# Saccharomyces cerevisiae PEX3 – Peroxisomal biogenesis factor 3

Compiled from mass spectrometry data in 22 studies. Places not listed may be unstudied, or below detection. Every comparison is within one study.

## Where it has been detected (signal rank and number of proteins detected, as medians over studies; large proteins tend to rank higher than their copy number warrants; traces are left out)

• cultured cells — #2300 of 3900 (16 studies, middle half 1900 to 2800)

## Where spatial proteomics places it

• peroxisome — yeast cells

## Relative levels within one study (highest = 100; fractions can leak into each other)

• fractions of cultured cells: ER membranes, Rtn1 immunoisolation 100, carbonate-washed membranes 92, crude membranes 41, whole 13

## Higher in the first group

• tunicamycin (4 h) vs untreated, in wild-type Saccharomyces cerevisiae cells grown in SCD medium: 1.6x (n=4)
• nitrogen limitation (C/N 50) vs carbon limitation, in Saccharomyces cerevisiae chemostat cultures at dilution rate 0.2 per hour: 1.6x (n=2)
• oleate vs glucose as carbon source, in whole cells of Saccharomyces cerevisiae strain BY4741: 1.8x (n=4)

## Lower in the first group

• 37 °C vs 23 °C in wild type, in mitochondria isolated from Saccharomyces cerevisiae YPH499 cells: 1.7x (n=4)

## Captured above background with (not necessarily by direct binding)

• Mcm4-GFP pull-down vs untagged control, both untreated, in GFP-trap pull-downs from Saccharomyces cerevisiae W303 cells: quantified only in Mcm4-GFP, untreated (n=4)
• Mcm4-GFP pull-down vs untagged control, both with MMS, in GFP-trap pull-downs from Saccharomyces cerevisiae W303 cells: quantified only in Mcm4-GFP, MMS (n=3)
• Pex3-TurboID pull-down vs control without TurboID, both with 100 µM biotin for 3 h, in streptavidin pull-downs from Saccharomyces cerevisiae cells overexpressing Pex3 under the TEF1 promoter, grown in YPAD with biotin: 17x (n=3)

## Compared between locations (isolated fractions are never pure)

• Elo3-isolated ER membranes vs whole cell lysate, in Saccharomyces cerevisiae cells expressing Elo3 bait grown in SCD complete medium: 21x higher (n=3)
• Rtn1-isolated ER membranes vs whole cell lysate, in Saccharomyces cerevisiae cells expressing Rtn1 bait grown in SCD complete medium: 21x higher (n=3)

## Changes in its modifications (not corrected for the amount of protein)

• S112 phosphorylation (P28795): starvation vs exponential growth, in Saccharomyces cerevisiae BY4741 cells: quantified only in Exponential (n=2)
• S115 phosphorylation (P28795): starvation vs exponential growth, in Saccharomyces cerevisiae BY4741 cells: 7.9x higher (n=2)